## Proteins co-immunoprecipitated with FLAG-tagged RIPK2 versus control IgG in RIPK2-knockout human HEK293T cells

RIPK2 is a serine/threonine kinase best known for relaying signals from the bacterial sensors NOD1 and NOD2 to NF-κB, and it has been proposed to promote prostate cancer metastasis by stabilizing c-Myc. Human HEK293T cells lacking endogenous RIPK2 were transfected with a 3xFLAG-tagged RIPK2 carrying silent mutations. Lysates were immunoprecipitated with an anti-FLAG antibody or with non-specific IgG, and the bound proteins were compared by label-free mass spectrometry.

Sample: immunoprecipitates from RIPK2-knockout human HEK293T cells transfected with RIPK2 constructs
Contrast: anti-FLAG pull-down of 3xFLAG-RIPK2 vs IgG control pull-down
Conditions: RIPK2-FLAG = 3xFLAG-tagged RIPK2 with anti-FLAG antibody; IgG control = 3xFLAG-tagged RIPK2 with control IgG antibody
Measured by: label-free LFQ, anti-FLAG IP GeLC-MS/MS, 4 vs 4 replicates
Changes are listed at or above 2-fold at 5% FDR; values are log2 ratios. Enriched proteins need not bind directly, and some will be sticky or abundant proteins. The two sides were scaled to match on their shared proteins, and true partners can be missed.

Of 369 proteins compared, 79 were enriched.

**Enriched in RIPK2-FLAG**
RIPK2 – Receptor-interacting serine/threonine-protein kinase 2 | +12.4, 4/4 agree, q=1e-05
NUP93 – Nuclear pore complex protein Nup93 | +3.9, 4/4 agree, q=0.003
USO1 – General vesicular transport factor p115 | +3.8, 4/4 agree, q=0.004
XPO1 – Exportin-1 | +3.8, 4/4 agree, q=0.01
DDX5 – Probable ATP-dependent RNA helicase DDX5 | +3.8, 4/4 agree, q=0.01
RARS1 – Arginine--tRNA ligase, cytoplasmic | +3.7, 4/4 agree, q=0.01
GCN1 – Stalled ribosome sensor GCN1 | +3.5, 4/4 agree, q=0.04
ATP2A2 – Sarcoplasmic/endoplasmic reticulum calcium ATPase 2 | +3.4, 4/4 agree, q=0.004
RUVBL2 – RuvB-like 2 | +3.4, 4/4 agree, q=0.01
GART – Trifunctional purine biosynthetic protein adenosine-3 | +3.2, 4/4 agree, q=0.005
DARS1 – Aspartate--tRNA ligase, cytoplasmic | +3.2, 4/4 agree, q=0.02
TRAP1 – Heat shock protein 75 kDa, mitochondrial | +3.2, 4/4 agree, q=0.004
YARS1 – Tyrosine--tRNA ligase, cytoplasmic | +3.0, 4/4 agree, q=0.01
MTHFD1 – C-1-tetrahydrofolate synthase, cytoplasmic | +3.0, 4/4 agree, q=0.005
SFXN1 – Sideroflexin-1 | +3.0, 4/4 agree, q=0.006
CCT6A – T-complex protein 1 subunit zeta | +2.9, 4/4 agree, q=0.03
MCM3 – DNA replication licensing factor MCM3 | +2.9, 4/4 agree, q=0.007
CSE1L – Exportin-2 | +2.9, 4/4 agree, q=0.003
PSMD3 – 26S proteasome non-ATPase regulatory subunit 3 | +2.8, 4/4 agree, q=0.02
TIMM50 – Mitochondrial import inner membrane translocase subunit TIM50 | +2.7, 4/4 agree, q=0.03
TUBA1B/TUBA4A – Tubulin alpha-1B chain | +2.7, 4/4 agree, q=0.03
LRPPRC – Leucine-rich PPR motif-containing protein, mitochondrial | +2.6, 4/4 agree, q=0.006
PDCD6IP – Programmed cell death 6-interacting protein | +2.6, 4/4 agree, q=0.04
RPS18 – Small ribosomal subunit protein uS13 | +2.5, 4/4 agree, q=0.03
MARS1 – Methionine--tRNA ligase, cytoplasmic | +2.5, 4/4 agree, q=0.02
TRIM28 – Transcription intermediary factor 1-beta | +2.5, 4/4 agree, q=0.04
MCM6 – DNA replication licensing factor MCM6 | +2.5, 4/4 agree, q=0.02
PKM – Pyruvate kinase PKM | +2.3, 4/4 agree, q=0.02
DNAJA1 – DnaJ homolog subfamily A member 1 | +2.3, 4/4 agree, q=0.009
MCM4 – DNA replication licensing factor MCM4 | +2.2, 4/4 agree, q=0.04
ATAD3A – ATPase family AAA domain-containing protein 3A | +2.2, 4/4 agree, q=0.04
CCT3 – T-complex protein 1 subunit gamma | +2.1, 4/4 agree, q=0.01
LARS1 – Leucine--tRNA ligase, cytoplasmic | +2.1, 4/4 agree, q=0.01
SAE1 – SUMO-activating enzyme subunit 1 | +2.0, 4/4 agree, q=0.03
PHGDH – D-3-phosphoglycerate dehydrogenase | +2.0, 4/4 agree, q=0.01
EIF4A1 – Eukaryotic initiation factor 4A-I | +2.0, 4/4 agree, q=0.01
KPNA2 – Importin subunit alpha-1 | +1.9, 4/4 agree, q=0.04
IMMT – MICOS complex subunit MIC60 | +1.9, 4/4 agree, q=0.02
SACM1L – Phosphatidylinositol-3-phosphatase SAC1 | +1.9, 4/4 agree, q=0.02
TUBB – Tubulin beta chain | +1.9, 4/4 agree, q=0.02
TBRG4 – FAST kinase domain-containing protein 4 | +1.8, 4/4 agree, q=0.04
NCLN – BOS complex subunit NCLN | +1.8, 4/4 agree, q=0.03
ATP5F1A – ATP synthase F(1) complex subunit alpha, mitochondrial | +1.7, 4/4 agree, q=0.01
HDHD5 – Haloacid dehalogenase-like hydrolase domain-containing 5 | +1.7, 4/4 agree, q=0.02
ARCN1 – Coatomer subunit delta | +1.6, 4/4 agree, q=0.02
AHSA1 – Activator of 90 kDa heat shock protein ATPase homolog 1 | +1.6, 4/4 agree, q=0.04
HSP90AB1 – Heat shock protein HSP 90-beta | +1.5, 4/4 agree, q=0.02
RUVBL1 – RuvB-like 1 | +1.4, 4/4 agree, q=0.04
RAN – GTP-binding nuclear protein Ran | +1.3, 4/4 agree, q=0.03
ALDH18A1 – Delta-1-pyrroline-5-carboxylate synthase | +1.2, 4/4 agree, q=0.05
EIF4G1 – Eukaryotic translation initiation factor 4 gamma 1 | +1.2, 4/4 agree, q=0.04

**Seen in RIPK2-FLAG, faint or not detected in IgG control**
UQCRC2 – Cytochrome b-c1 complex subunit 2, mitochondrial | 4/4 replicates
CTPS1 – CTP synthase 1 | 4/4 replicates
DIS3 – Exosome complex exonuclease RRP44 | 4/4 replicates
DDX19A – ATP-dependent RNA helicase DDX19A | 4/4 replicates
IPO4 – Importin-4 | 4/4 replicates
COPB1 – Coatomer subunit beta | 4/4 replicates
RPS10 – Small ribosomal subunit protein eS10 | 4/4 replicates
SLC1A5 – Neutral amino acid transporter B(0) | 4/4 replicates
QARS1 – Glutamine--tRNA ligase | 4/4 replicates
CNOT1 – CCR4-NOT transcription complex subunit 1 | 4/4 replicates
CSK – Tyrosine-protein kinase CSK | 4/4 replicates
TRIM21 – E3 ubiquitin-protein ligase TRIM21 | 4/4 replicates
CLPX – ATP-dependent clpX-like chaperone, mitochondrial | 4/4 replicates
PPM1B – Protein phosphatase 1B | 4/4 replicates
SEC61A1 – Protein transport protein Sec61 subunit alpha isoform 1 | 4/4 replicates
SNRNP200 – U5 small nuclear ribonucleoprotein 200 kDa helicase | 4/4 replicates
XRCC6 – X-ray repair cross-complementing protein 6 | 4/4 replicates
LRRC40 – Leucine-rich repeat-containing protein 40 | 4/4 replicates
IDH3B – Isocitrate dehydrogenase [NAD] subunit beta, mitochondrial | 4/4 replicates
SNX2 – Sorting nexin-2 | 4/4 replicates
XIAP – E3 ubiquitin-protein ligase XIAP | 4/4 replicates
TUBG2/TUBG1 – Tubulin gamma-2 chain | 4/4 replicates
IPO5 – Importin-5 | 4/4 replicates
DSTN – Destrin | 4/4 replicates
NELFB – Negative elongation factor B | 4/4 replicates
MRI1 – Methylthioribose-1-phosphate isomerase | 4/4 replicates
COPG1 – Coatomer subunit gamma-1 | 4/4 replicates
TNPO3 – Transportin-3 | 4/4 replicates

XIAP, the E3 ubiquitin ligase that ubiquitinates RIPK2 during NOD signalling, was detected only in the FLAG pull-down, as were TRIM21 and the kinase CSK. Many other top rows are abundant cytoplasmic proteins such as aminoacyl-tRNA synthetases, chaperonin subunits, HSP90 and tubulin. These often co-purify with overexpressed kinases or stick nonspecifically, so individual candidates need independent validation.